Staphylococcus aureus USA300 LAC cells: stationary phase at 16 hours versus 3 hours of growth (1 to 446 of 892)

Cultures of strain USA300 LAC in tryptic soy broth were sampled 3 hours into growth and again at 16 hours, in stationary phase. The cellular fraction was analysed by data-independent acquisition mass spectrometry. In stationary phase, S. aureus has exhausted its preferred sugars and relies on amino acids, fatty acids and other alternative nutrients.

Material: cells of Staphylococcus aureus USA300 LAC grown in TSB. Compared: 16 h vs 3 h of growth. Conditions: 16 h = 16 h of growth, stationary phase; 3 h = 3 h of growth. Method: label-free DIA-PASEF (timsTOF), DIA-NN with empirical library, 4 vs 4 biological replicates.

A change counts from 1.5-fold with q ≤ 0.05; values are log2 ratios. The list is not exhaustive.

Of 1932 proteins tested, 487 were higher and 405 lower in “16 h” than in “3 h”.

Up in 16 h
* Putative long chain fatty acid-CoA ligase VraA (acsA) — +7.0
* enoyl-CoA hydratase (SAUSA300_0226) — +6.6
* Acyl-CoA dehydrogenase FadD (fadD) — +6.5
* Urocanate hydratase (hutU) — +6.4
* Imidazolonepropionase (hutI) — +6.1
* Probable acetyl-CoA acyltransferase (SAUSA300_0225) — +6.0
* PTS system MurNAc-GlcNAc-specific EIIBC component (murP) — +5.8
* Arginine deiminase (arcA) — +5.3
* ATP-dependent dethiobiotin synthetase BioD (bioD) — +5.3
* Biotin synthase (bioB) — +5.3
* proline dehydrogenase (putA) — +5.2
* 1-pyrroline-5-carboxylate dehydrogenase (rocA) — +5.2
* Putative aldehyde dehydrogenase AldA (aldA) — +5.2
* N-acetylneuraminate lyase (nanA) — +4.9
* Phenol-soluble modulin alpha 4 peptide (psmA4) — +4.9
* Galactose-6-phosphate isomerase subunit LacA (lacA) — +4.8
* Acetoin utilization protein AcuA (acuA) — +4.8
* 6-phospho-N-acetylmuramidase (mupG) — +4.8
* Hexose phosphate transport protein (uhpT) — +4.8
* RpiR family transcriptional regulator (SAUSA300_0195) — +4.8
* Phenol-soluble modulin alpha 1 peptide (psmA1) — +4.7
* Phosphoenolpyruvate carboxykinase (ATP) (pckA) — +4.6
* PTS system lactose-specific EIIA component (lacF) — +4.5
* Galactose-6-phosphate isomerase subunit LacB (lacB) — +4.5
* Putative long chain fatty acid-CoA ligase VraA (fadE) — +4.4
* Lantibiotic epidermin immunity protein F (epiF) — +4.4
* Ornithine aminotransferase (rocD) — +4.2
* Phosphotransferase system, fructose-specific IIABC component (SAUSA300_2576) — +4.2
* Extracellular matrix protein-binding protein emp (emp) — +4.1
* Dihydroxyacetone kinase, DhaK subunit (SAUSA300_0636) — +4.1
* Antibacterial protein (SAUSA300_1067) — +4.0
* triacylglycerol lipase (lip) — +3.9
* PTS system lactose-specific EIICB component (lacE) — +3.8
* UPF0457 protein SAUSA300_2132 (SAUSA300_2132) — +3.8
* Acetoin utilization protein AcuC (acuC) — +3.8
* Fructose-1,6-bisphosphatase class 3 (fbp) — +3.7
* Tagatose 1,6-diphosphate aldolase (lacD) — +3.7
* Carboxylic ester hydrolase (pnbA) — +3.6
* 6-phospho-beta-galactosidase (lacG) — +3.5
* Arginase (rocF) — +3.4
* Uncharacterized protein (SAUSA300_0331) — +3.4
* Adenosylmethionine-8-amino-7-oxononanoate aminotransferase (bioA) — +3.3
* Transposon-related protein (SAUSA300_1479) — +3.3
* 4,4'-diaponeurosporene oxygenase (crtP) — +3.3
* Lactonase drp35 (drp35) — +3.2
* Uncharacterized protein (SAUSA300_2164) — +3.2
* Ascorbate-specific PTS system EIIC component (SAUSA300_0330) — +3.2
* phosphoenolpyruvate--glycerone phosphotransferase (SAUSA300_0637) — +3.2
* Putative phosphoesterase SAUSA300_0916 (SAUSA300_0916) — +3.1
* General stress protein 17M-like domain-containing protein (SAUSA300_0385) — +3.1
* phosphoenolpyruvate--glycerone phosphotransferase (SAUSA300_0638) — +3.1
* Hydroxyethylthiazole kinase (thiM) — +3.1
* Maltose operon transcriptional repressor (malR) — +3.0
* Citrate synthase (gltA) — +3.0
* Carboxymuconolactone decarboxylase-like domain-containing protein (SAUSA300_2418) — +3.0
* 4,4'-diaponeurosporenoate glycosyltransferase (crtQ) — +2.9
* Flavin reductase like domain-containing protein (SAUSA300_2590) — +2.9
* Ornithine carbamoyltransferase (argF) — +2.9
* Carbamate kinase 1 (arcC1) — +2.9
* Probable succinyl-diaminopimelate desuccinylase (SAUSA300_1976) — +2.8
* triacylglycerol lipase (SAUSA300_0320) — +2.8
* Pyrimidine-nucleoside phosphorylase (pdp) — +2.7
* Delta-hemolysin (SAUSA300_1988) — +2.7
* Diacetyl reductase [(S)-acetoin forming] (SAUSA300_0129) — +2.7
* Alcohol dehydrogenase, zinc-containing (SAUSA300_0055) — +2.7
* FMN-dependent NADPH-azoreductase (SAUSA300_0340) — +2.6
* Aminopyrimidine aminohydrolase (tenA) — +2.6
* Putative N-acetyltransferase (SAUSA300_2631) — +2.6
* N-acetylmuramic acid 6-phosphate etherase (murQ) — +2.5
* Immunodominant staphylococcal antigen B (isaB) — +2.5
* Acetyltransferase, GNAT family (SAUSA300_1070) — +2.5
* Alanine dehydrogenase 1 (ald1) — +2.5
* ROK family protein (SAUSA300_0316) — +2.5
* Betaine-aldehyde dehydrogenase (betB) — +2.5
* Universal stress protein family (SAUSA300_0067) — +2.5
* Xylose isomerase-like TIM barrel domain-containing protein (SAUSA300_0214) — +2.5
* Glutamate dehydrogenase (gudB) — +2.5
* Luciferase-like domain-containing protein (SAUSA300_0339) — +2.5
* Putative lipid kinase SAUSA300_0711 (SAUSA300_0711) — +2.4
* Pyridoxamine 5'-phosphate oxidase N-terminal domain-containing protein (SAUSA300_2327) — +2.4
* L-threonine dehydratase catabolic TdcB (tdcB) — +2.4
* Oxygen-dependent choline dehydrogenase (betA) — +2.4
* Alpha-amylase (SAUSA300_1456) — +2.4
* Pseudouridine-5'-phosphate glycosidase (psuG) — +2.4
* Formate acetyltransferase (pflB) — +2.3
* Putative 2-hydroxyacid dehydrogenase SAUSA300_2254 (SAUSA300_2254) — +2.3
* Nucleoside diphosphate kinase (ndk) — +2.3
* Uncharacterized protein (SAUSA300_0172) — +2.3
* Isocitrate dehydrogenase [NADP] (icd) — +2.3
* Metallothiol transferase FosB (fosB) — +2.2
* Uncharacterized protein (SAUSA300_2482) — +2.2
* 4,4'-diapophytoene synthase (crtM) — +2.2
* Putative universal stress protein SAUSA300_1656 (SAUSA300_1656) — +2.2
* Alanine dehydrogenase 2 (ald2) — +2.2
* Integral membrane protein LmrP (SAUSA300_0180) — +2.2
* Histidine ammonia-lyase (hutH) — +2.1
* D-ribose pyranase (rbsD) — +2.1
* Dihydrolipoyllysine-residue succinyltransferase component of 2-oxoglutarate dehydrogenase complex (odhB) — +2.1
* Acetyltransferase family protein (SAUSA300_2460) — +2.1
* Bacterial non-heme ferritin (ftnA) — +2.1
* Formimidoylglutamase (hutG) — +2.1
* Organic hydroperoxide resistance protein-like (SAUSA300_0786) — +2.1
* Thiamine-phosphate synthase (thiE) — +2.0
* Ribosome hibernation promotion factor (hpf) — +2.0
* Alkyl hydroperoxide reductase C (ahpC) — +2.0
* Carbamate kinase 2 (arcC2) — +2.0
* Fumarate hydratase class II (fumC) — +2.0
* Deoxyribose-phosphate aldolase (deoC) — +2.0
* Transcriptional antiterminator, BglG family (SAUSA300_2575) — +2.0
* 2-oxoglutarate dehydrogenase E1 component (odhA) — +2.0
* 4,4'-diapophytoene desaturase (4,4'-diaponeurosporene-forming) (crtN) — +2.0
* 6,7-dimethyl-8-ribityllumazine synthase (ribH) — +1.9
* Gluconate kinase (gntK) — +1.9
* Alcohol dehydrogenase, zinc-containing (SAUSA300_2147) — +1.9
* Uncharacterized lipoprotein SAUSA300_2315 (SAUSA300_2315) — +1.9
* ATP-dependent Clp protease ATP-binding subunit ClpL (clpL) — +1.9
* Mannose-6-phosphate isomerase (manA) — +1.9
* PTS system, arbutin-like IIBC component (glvC) — +1.9
* YtxH domain-containing protein (SAUSA300_1698) — +1.9
* DJ-1/PfpI domain-containing protein (SAUSA300_1856) — +1.9
* succinate dehydrogenase (sdhB) — +1.9
* Catalase (katA) — +1.9
* Aconitate hydratase (acnA) — +1.9
* succinate dehydrogenase (sdhA) — +1.9
* Oxidoreductase, aldo/keto reductase family (SAUSA300_1728) — +1.8
* General stress protein 20U (dps) — +1.8
* Uncharacterized hydrolase SAUSA300_2518 (SAUSA300_2518) — +1.8
* Methylated-DNA--protein-cysteine methyltransferase (SAUSA300_2485) — +1.8
* Uncharacterized protein (SAUSA300_1581) — +1.8
* Oxidoreductase, Gfo/Idh/MocA family (SAUSA300_0213) — +1.8
* UPF0312 protein SAUSA300_2620 (SAUSA300_2620) — +1.8
* PhiPV083 ORF027-like protein (SAUSA300_1952) — +1.8
* Glycerol uptake facilitator (glpF) — +1.8
* Aldehyde dehydrogenase (aldA2) — +1.8
* Oxidoreductase, short chain dehydrogenase/reductase family (SAUSA300_2275) — +1.8
* DUF488 domain-containing protein (SAUSA300_0232) — +1.8
* FAD-dependent urate hydroxylase HpyO/Asp monooxygenase CreE-like FAD/NAD(P)-binding domain-containing protein (SAUSA300_1716) — +1.8
* Glycine betaine/carnitine/choline ABC transporter (opuCb) — +1.7
* Clumping factor A (clfA) — +1.7
* Glyoxalase family protein (SAUSA300_0338) — +1.7
* Signal transduction protein TRAP (SAUSA300_2543) — +1.7
* Epimerase family protein SAUSA300_0753 (SAUSA300_0753) — +1.7
* Gluconate operon transcriptional repressor (gntR) — +1.7
* Sce7725 family protein (SAUSA300_0198) — +1.7
* Anion transporter family protein (SAUSA300_0676) — +1.7
* Uncharacterized peptidase SAUSA300_1654 (SAUSA300_1654) — +1.7
* Rhamnogalacturonase A/B/Epimerase-like pectate lyase domain-containing protein (SAUSA300_1898) — +1.7
* Uncharacterized protein (SAUSA300_1215) — +1.7
* 5-formyltetrahydrofolate cyclo-ligase (SAUSA300_1510) — +1.7
* LysR family regulatory protein (SAUSA300_2279) — +1.7
* Transcriptional regulator CtsR (ctsR) — +1.7
* Chaperone protein ClpB (clpB) — +1.6
* DUF2273 domain-containing protein (SAUSA300_2143) — +1.6
* 5'-nucleotidase, lipoprotein e(P4) family (SAUSA300_0307) — +1.6
* Iron-sulfur cluster repair protein ScdA (scdA) — +1.6
* UPF0297 protein SAUSA300_1574 (SAUSA300_1574) — +1.6
* Antigen, 67 kDa (SAUSA300_0108) — +1.6
* Glycine betaine/carnitine/choline ABC transporter (opuCc) — +1.6
* Serine-aspartate repeat family protein, SdrH (sdrH) — +1.6
* Glyoxalase family protein (SAUSA300_2461) — +1.6
* Riboflavin synthase (ribE) — +1.6
* Copper chaperone CopZ (copZ) — +1.6
* Putative lysophospholipase (SAUSA300_0070) — +1.6
* Staphylococcal protein (SAUSA300_1803) — +1.5
* Ornithine carbamoyltransferase (arcB) — +1.5
* Lantibiotic epidermin biosynthesis protein EpiB (epiB) — +1.5
* 5-oxoprolinase subunit A (pxpA) — +1.5
* Quaternary amine transport ATP-binding protein (opuCa) — +1.5
* Alcohol dehydrogenase (adh) — +1.5
* Peptidase, M20/M25/M40 family (SAUSA300_0105) — +1.5
* Maltodextrin-binding protein (SAUSA300_0209) — +1.5
* Alkaline shock protein 23 (asp23) — +1.5
* Succinate--CoA ligase [ADP-forming] subunit beta (sucC) — +1.5
* Putative pyridoxal phosphate-dependent acyltransferase (SAUSA300_0535) — +1.5
* Uncharacterized protein SAUSA300_1248 (SAUSA300_1248) — +1.5
* Uncharacterized leukocidin-like protein 2 (SAUSA300_1975) — +1.5
* Aminotransferase (SAUSA300_2497) — +1.5
* Glycine cleavage H-protein (SAUSA300_0325) — +1.5
* Thioredoxin family protein (SAUSA300_1909) — +1.5
* HTH deoR-type domain-containing protein (SAUSA300_2261) — +1.5
* Succinate dehydrogenase, cytochrome b-558 subunit (sdhC) — +1.5
* N-acetylmuramoyl-L-alanine amidase domain protein (SAUSA300_2579) — +1.5
* Uncharacterized leukocidin-like protein 1 (SAUSA300_1974) — +1.5
* Zinc-type alcohol dehydrogenase-like protein (SAUSA300_2146) — +1.5
* Amidohydrolase family protein (SAUSA300_2517) — +1.5
* ABC transporter, substrate-binding protein (SAUSA300_0618) — +1.5
* Mannitol-specific phosphotransferase enzyme IIA component (mtlA) — +1.5
* HIT family protein (SAUSA300_1787) — +1.5
* Glycosyl-4,4'-diaponeurosporenoate acyltransferase (crtO) — +1.4
* Glycerol kinase (glpK) — +1.4
* Putative formate dehydrogenase SAUSA300_2258 (SAUSA300_2258) — +1.4
* DinB-like domain-containing protein (SAUSA300_2626) — +1.4
* DUF1641 domain-containing protein (SAUSA300_2257) — +1.4
* Transcriptional repressor, ArsR family (arsR) — +1.4
* YokE-like PH domain-containing protein (SAUSA300_2246) — +1.4
* Uncharacterized oxidoreductase SAUSA300_2422 (SAUSA300_2422) — +1.4
* Putative lipoprotein (SAUSA300_1478) — +1.4
* Uncharacterized protein (SAUSA300_2209) — +1.4
* Acyl carrier protein (acpP) — +1.4
* Putative urea amidolyase (SAUSA300_1565) — +1.4
* Heme oxygenase (staphylobilin-producing) 2 (isdI) — +1.4
* Glutamyl-aminopeptidase (SAUSA300_1691) — +1.4
* Fibrinogen-binding protein (SAUSA300_1052) — +1.4
* ATP-dependent Clp protease ATP-binding subunit ClpC (clpC) — +1.4
* Thioredoxin domain-containing protein (SAUSA300_2474) — +1.4
* Uncharacterized protein (SAUSA300_0384) — +1.4
* Alpha-hemolysin (SAUSA300_1058) — +1.4
* Putative NAD(P)H nitroreductase SAUSA300_2462 (SAUSA300_2462) — +1.3
* Inosine-uridine preferring nucleoside hydrolase (SAUSA300_0237) — +1.3
* Uncharacterized lipoprotein SAUSA300_0414 (SAUSA300_0414) — +1.3
* Immunoglobulin-binding protein Sbi (sbi) — +1.3
* Putative aldehyde dehydrogenase (SAUSA300_2076) — +1.3
* Putative glutamyl aminopeptidase (SAUSA300_1261) — +1.3
* Uncharacterized protein (SAUSA300_1224) — +1.3
* Ribokinase (rbsK) — +1.3
* UPF0473 protein SAUSA300_1572 (SAUSA300_1572) — +1.3
* Acylphosphatase (acyP) — +1.3
* Bifunctional protein FolD (folD) — +1.3

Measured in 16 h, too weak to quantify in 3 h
* DUF4888 domain-containing protein (SAUSA300_1759) — 4/4 replicates
* Sodium:solute symporter family protein (SAUSA300_0314) — 4/4 replicates
* 6-carboxyhexanoate--CoA ligase (bioW) — 4/4 replicates
* Gamma-hemolysin component A (hlgA) — 4/4 replicates
* Sodium-dependent dicarboxylate transporter SdcS (sdcS) — 4/4 replicates

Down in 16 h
* tRNA uridine(34) hydroxylase (trhO) — -4.6
* Uncharacterized protein (SAUSA300_1797) — -4.5
* Nitrite reductase [NAD(P)H], large subunit (nirB) — -4.5
* Uncharacterized protein (SAUSA300_0046) — -4.1
* Threonylcarbamoyladenosine tRNA methylthiotransferase MtaB (SAUSA300_1536) — -3.7
* uroporphyrinogen-III C-methyltransferase (SAUSA300_2344) — -3.5
* Uncharacterized protein (SAUSA300_2269) — -3.3
* Cold shock protein CspA (SAUSA300_2639) — -3.2
* Probable dual-specificity RNA methyltransferase RlmN (rlmN) — -3.1
* Isochorismatase-like domain-containing protein (SAUSA300_1899) — -3.0
* Radical SAM core domain-containing protein (SAUSA300_1706) — -2.9
* Aspartate 1-decarboxylase (panD) — -2.8
* Glutamyl-tRNA reductase (hemA) — -2.8
* Peptidase, U32 family (SAUSA300_1569) — -2.7
* Lipoyl synthase (lipA) — -2.7
* Ferrichrome transport ATP-binding protein fhuA (fhuA) — -2.5
* Peptidase, U32 family (SAUSA300_1570) — -2.5
* CAP domain-containing protein (SAUSA300_1236) — -2.5
* Protoheme IX farnesyltransferase (ctaB) — -2.5
* Cell division protein FtsL (ftsL) — -2.4
* 5'-3' exonuclease (SAUSA300_1332) — -2.4
* Uncharacterized protein (SAUSA300_0174) — -2.4
* Exonuclease (SAUSA300_1875) — -2.3
* DNA-binding response regulator, LuxR family (SAUSA300_1220) — -2.3
* Glycyl-glycine endopeptidase LytM (lytM) — -2.3
* Kinase, pfkB family (SAUSA300_1993) — -2.3
* TfoX N-terminal domain-containing protein (SAUSA300_0090) — -2.2
* UPF0033 domain-containing protein (SAUSA300_1997) — -2.1
* Epoxyqueuosine reductase QueH (queH) — -2.1
* Metallo-beta-lactamase family protein (SAUSA300_0024) — -2.0
* YlbF family regulator (SAUSA300_1186) — -2.0
* tRNA-2-methylthio-N(6)-dimethylallyladenosine synthase (miaB) — -1.9
* Sce7726 family protein (SAUSA300_0197) — -1.9
* Nitrite reductase [NAD(P)H], small subunit (nirD) — -1.9
* Processive diacylglycerol beta-glucosyltransferase (ugtP) — -1.9
* Ribonuclease M5 (rnmV) — -1.9
* Argininosuccinate lyase (argH) — -1.8
* Uncharacterized protein SAUSA300_1302 (SAUSA300_1302) — -1.8
* DNA helicase RecQ (recQ) — -1.8
* 2-succinylbenzoate--CoA ligase (menE) — -1.8
* Glutamate synthase, small subunit (gltD) — -1.8
* Putative transcriptional regulator (SAUSA300_2640) — -1.7
* Uncharacterized protein (SAUSA300_1099) — -1.7
* Release factor glutamine methyltransferase (prmC) — -1.7
* ABC transporter, ATP-binding protein (SAUSA300_0704) — -1.7
* Uncharacterized protein (SAUSA300_1734) — -1.7
* Amino acid ABC transporter, permease/substrate-binding protein (SAUSA300_1808) — -1.7
* ABC transporter, permease protein (SAUSA300_0176) — -1.7
* Putative lipoprotein (SAUSA300_2355) — -1.7
* Siderophore biosynthesis protein, IucC family (sbnC) — -1.7
* Lipoteichoic acid synthase (ltaS) — -1.7
* NADH-dependent flavin oxidoreductase, Oye family (SAUSA300_0322) — -1.7
* Neutral metalloproteinase (aur) — -1.6
* Quinolone resistance protein NorB (SAUSA300_2298) — -1.6
* Iron compound ABC transporter, iron compound-binding protein (SAUSA300_2235) — -1.6
* Amino acid ABC transporter, ATP-binding protein (SAUSA300_1807) — -1.6
* Glutamine synthetase repressor (glnR) — -1.6
* Uncharacterized protein (SAUSA300_0274) — -1.6
* Putative lipoprotein (SAUSA300_0175) — -1.6
* Transferrin receptor (SAUSA300_0721) — -1.6
* Uncharacterized protein (SAUSA300_1208) — -1.6
* Uridine kinase (udk) — -1.6
* Probable transglycosylase SceD (sceD) — -1.6
* Peptide ABC transporter, ATP-binding protein (SAUSA300_0200) — -1.5
* Ornithine cyclodeaminase (SAUSA300_0119) — -1.5
* Multidrug resistance protein A, drug resistance transporter (SAUSA300_2299) — -1.5
* Quinolone resistance protein NorB (SAUSA300_2389) — -1.5
* Fructose specific permease (fruA) — -1.4
* GrpB family protein (SAUSA300_0723) — -1.4
* Probable inorganic carbon transporter subunit DabA (dabA) — -1.4
* Alanine racemase N-terminal domain-containing protein (SAUSA300_2137) — -1.4
* Iron compound ABC transporter, iron compound-binding protein SirA (sirA) — -1.4
* 2-amino-4-hydroxy-6-hydroxymethyldihydropteridine diphosphokinase (folK) — -1.4
* Transcriptional regulator, DeoR family (SAUSA300_0683) — -1.4
* Iron compound ABC transporter, permease protein (SAUSA300_2135) — -1.4
* ATP-dependent DNA helicase (pcrA) — -1.4
* lysostaphin (SAUSA300_2162) — -1.3
* Conserved virulence factor C (cvfC) — -1.3
* Putative membrane protein (SAUSA300_0222) — -1.3
* Probable queuosine precursor transporter (SAUSA300_1324) — -1.3
* Pantothenate synthetase (panC) — -1.3
* Orthopoxovirus protein, PF05708 family (SAUSA300_0780) — -1.3
* Tyrosine recombinase XerC (xerC) — -1.3
* Cytochrome D ubiquinol oxidase, subunit II (SAUSA300_0987) — -1.3
* Clumping factor B (clfB) — -1.3
* Staphylococcal protein (SAUSA300_1721) — -1.3
* Lipoprotein (SAUSA300_0798) — -1.3
* Uncharacterized protein (SAUSA300_2086) — -1.3
* Cold shock protein CspA (SAUSA300_0777) — -1.3
* Epoxyqueuosine reductase (queG) — -1.3
* Deacetylase sirtuin-type domain-containing protein (SAUSA300_0327) — -1.3
* Ribonuclease HII (rnhB) — -1.3
* Antibiotic transport-associated protein-like protein (SAUSA300_2489) — -1.3
* Putative 5-methyltetrahydrofolate--homocysteine methyltransferase (SAUSA300_0358) — -1.3
* Ribosomal silencing factor RsfS (rsfS) — -1.2
* RNA-binding S4 domain-containing protein (SAUSA300_1085) — -1.2
* DUF4889 domain-containing protein (SAUSA300_1335) — -1.2
* DEAD-box ATP-dependent RNA helicase CshA (cshA) — -1.2
* Putative membrane protein (SAUSA300_2262) — -1.2
* Gamma-aminobutyrate permease (SAUSA300_1231) — -1.2
* Putative Na+/H+ antiporter (SAUSA300_2384) — -1.2
* Penicillin-binding protein 4 (pbp4) — -1.2
* Putative membrane protein (SAUSA300_1334) — -1.2
* Putative membrane protein (SAUSA300_2321) — -1.2
* ABC transporter, ATP-binding protein (SAUSA300_0271) — -1.2
* nitrate reductase (quinone) (SAUSA300_2343) — -1.2
* Hydrolase, HAD-superfamily, subfamily IIIA (SAUSA300_1557) — -1.2
* ABC transporter, ATP-binding protein (vga) — -1.2
* Transporter gate domain protein (SAUSA300_2133) — -1.2
* Isoprenylcysteine carboxyl methyltransferase family protein (SAUSA300_0215) — -1.2
* Phosphate-binding protein PstS (pstS) — -1.2
* Amino acid permease (SAUSA300_0566) — -1.2
* Tagatose-6-phosphate kinase (fruB) — -1.2
* Transporter, monovalent cation:proton antiporter-2 (CPA2) family protein (SAUSA300_0911) — -1.2
* Cell division protein SepF (sepF) — -1.2
* YlbF family regulator (SAUSA300_1019) — -1.2
* ESAT-6 secretion machinery protein EssA (SAUSA300_0280) — -1.2
* Putative membrane protein (SAUSA300_0013) — -1.1
* Putative membrane protein (SAUSA300_0230) — -1.1
* Amino acid carrier protein (SAUSA300_1252) — -1.1
* Putative acetoacetyl-CoA reductase (SAUSA300_1173) — -1.1
* Undecaprenyl-diphosphatase (uppP) — -1.1
* Putative aromatic acid exporter C-terminal domain-containing protein (SAUSA300_1462) — -1.1
* Type VII secretion system extracellular protein B (esxB) — -1.1
* Uncharacterized protein (SAUSA300_1802) — -1.1
* 33 kDa chaperonin (hslO) — -1.1
* Uncharacterized protein (SAUSA300_0603) — -1.1
* Anaerobic ribonucleotide reductase, large subunit (nrdD) — -1.1
* Type VII secretion system protein EssD (essD) — -1.1
* Uncharacterized HTH-type transcriptional regulator SAUSA300_2310 (SAUSA300_2310) — -1.1
* Adenine DNA glycosylase (mutY) — -1.1
* TPR domain protein (SAUSA300_1577) — -1.1
* Uncharacterized protein (SAUSA300_1301) — -1.1
* Putative cobalt ABC transporter, ATP-binding protein (SAUSA300_2617) — -1.1
* Siderophore biosynthesis protein, IucA/IucC family (SAUSA300_0122) — -1.1
* ABC transporter permease protein (SAUSA300_0797) — -1.1
* Abi family protein (SAUSA300_0814) — -1.1
* Zinc metalloprotease (SAUSA300_1155) — -1.1
* Dihydrofolate synthase/folylpolyglutamate synthase (folC) — -1.1
* Protein DltD (dltD) — -1.1
* Na+/H+ antiporter family protein (SAUSA300_2273) — -1.1
* Putative membrane protein (SAUSA300_0273) — -1.1
* Acyl-CoA dehydrogenase (SAUSA300_0177) — -1.1
* Probable cell wall amidase LytH (lytH) — -1.1
* Uncharacterized protein (SAUSA300_2523) — -1.1
* Spermidine/putrescine import ATP-binding protein PotA (potA) — -1.0
* 7-cyano-7-deazaguanine synthase (queC) — -1.0
* tRNA 5-hydroxyuridine methyltransferase (trmR) — -1.0
* Methionine import ATP-binding protein MetN 2 (metN2) — -1.0
* 7-carboxy-7-deazaguanine synthase (queE) — -1.0
* Peptidase M20 domain-containing protein 2 (SAUSA300_2087) — -1.0
* DUF1129 family protein (SAUSA300_0661) — -1.0
* Polysaccharide biosynthesis protein (SAUSA300_0482) — -1.0
* Acetyltransferase, GNAT family (SAUSA300_2505) — -1.0
* Segregation and condensation protein A (scpA) — -1.0
* Phi77 ORF045-like protein (SAUSA300_1937) — -1.0
* UPF0398 protein SAUSA300_1338 (SAUSA300_1338) — -1.0
* Para-aminobenzoate synthase, glutamine amidotransferase, component II (pabA) — -1.0
* NYN domain-containing protein (SAUSA300_0518) — -1.0
* Cytosolic protein (SAUSA300_0420) — -1.0
* Putative lipoprotein (SAUSA300_0663) — -1.0
* DNA polymerase III subunit delta' (holB) — -1.0
* UDP-N-acetylglucosamine 1-carboxyvinyltransferase (murA) — -1.0
* Argininosuccinate synthase (argG) — -1.0
* Molybdenum ABC transporter, ATP-binding protein ModC (modC) — -1.0
* Putative cell wall surface anchor family protein (SAUSA300_2436) — -1.0
* Uracil permease (pyrP) — -1.0
* Methylenetetrahydrofolate--tRNA-(uracil-5-)-methyltransferase TrmFO (trmFO) — -1.0
* Chemotaxis inhibitory protein (chp) — -1.0
* ABC transporter, permease protein (SAUSA300_2358) — -1.0
* Phosphonates import ATP-binding protein PhnC (phnC) — -1.0
* Pyruvate formate-lyase-activating enzyme (pflA) — -1.0
* HMA domain-containing protein (SAUSA300_2042) — -1.0
* Membrane protein, TerC family (SAUSA300_0922) — -1.0
* Membrane protein insertase YidC (yidC) — -1.0
* ribonucleoside-diphosphate reductase (SAUSA300_0717) — -1.0
* Type VII secretion system protein EsaE (SAUSA300_0286) — -1.0
* UDP-N-acetylmuramoyl-tripeptide--D-alanyl-D-alanine ligase (murF) — -1.0
* ABC transporter, ATP-binding protein (SAUSA300_2357) — -1.0
* NETI motif-containing protein (SAUSA300_1891) — -1.0
* TIGR01741 family protein (SAUSA300_0294) — -1.0
* DUF4242 domain-containing protein (SAUSA300_0173) — -1.0
* Arginine biosynthesis bifunctional protein ArgJ (argJ) — -1.0
* Probable tRNA sulfurtransferase (thiI) — -1.0
* Pseudouridine synthase (SAUSA300_1699) — -0.9
* [Ribosomal protein bS18]-alanine N-acetyltransferase (rimI) — -0.9
* S-adenosylmethionine synthase (metK) — -0.9
* Transcription termination factor Rho (rho) — -0.9
* Amino acid ABC transporter, amino acid-binding protein (SAUSA300_2359) — -0.9
* Uncharacterized protein (SAUSA300_0422) — -0.9
* DUF4887 domain-containing protein (SAUSA300_0754) — -0.9
* Aspartokinase (SAUSA300_1286) — -0.9
* High-affinity heme uptake system protein IsdE (isdE) — -0.9
* Putative amino acid permease (SAUSA300_2265) — -0.9
* SMEK domain-containing protein (SAUSA300_1750) — -0.9
* Glycosyl transferase, group 2 family protein (SAUSA300_0689) — -0.9
* Acetyltransferase, GNAT family (SAUSA300_1312) — -0.9
* Transcription-repair-coupling factor (mfd) — -0.9
* Putative 5'(3')-deoxyribonucleotidase (SAUSA300_0709) — -0.9
* Veg protein (SAUSA300_0471) — -0.9
* Putative transporter (SAUSA300_2417) — -0.9
* Peptide chain release factor 3 (prfC) — -0.9
* Respiratory nitrate reductase, delta subunit (narJ) — -0.9
* Amidohydrolase (SAUSA300_0534) — -0.9
* Carbamoyl phosphate synthase small chain (carA) — -0.9
* YozC (SAUSA300_1303) — -0.9
* CNNM transmembrane domain-containing protein (SAUSA300_0824) — -0.9
* ATP-dependent Clp protease ATP-binding subunit ClpX (clpX) — -0.9
* Putative N-acetylmuramoyl-L-alanine amidase (SAUSA300_2256) — -0.9
* Type VII secretion system extracellular protein C (esxC) — -0.9
* ABC transporter, ATP-binding protein (SAUSA300_1285) — -0.9
* Putative membrane protein insertion efficiency factor (SAUSA300_1736) — -0.9
* ABC transporter, permease protein (SAUSA300_0436) — -0.9
* Large-conductance mechanosensitive channel (mscL) — -0.9
* Accessory secretory protein Asp3 (SAUSA300_2585) — -0.9
* Lytic regulatory protein (SAUSA300_2100) — -0.9
* tRNA (Adenine-N(1))-methyltransferase (SAUSA300_1520) — -0.9
* Small ribosomal subunit protein uS10 (rpsJ) — -0.9

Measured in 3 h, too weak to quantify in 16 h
* Staphylococcal accessory regulator T (sarT) — 4/4 replicates
* Putative iron compound ABC transporter, ATP-binding protein (SAUSA300_0720) — 4/4 replicates
* Fibronectin-binding protein A (fnbA) — 4/4 replicates
* Phi SLT ORF 145-like protein, phage transcriptional regulator (SAUSA300_1407) — 4/4 replicates
* Nitrite reductase transcriptional regulator NirR (nirR) — 4/4 replicates

Fatty acid beta-oxidation enzymes (acsA, fadD, fadE, SAUSA300_0225/0226), histidine and proline catabolism, arginine deiminase and biotin synthesis (bioB, bioD, with bioW detected at 16 hours but not at 3 hours) show the largest increases. Gamma-hemolysin component A is detected at 16 hours but not at 3 hours, whereas fibronectin-binding protein A and the regulator SarT are not detected at 16 hours. Nitrite reductase falls, and its regulator NirR is not detected at 16 hours.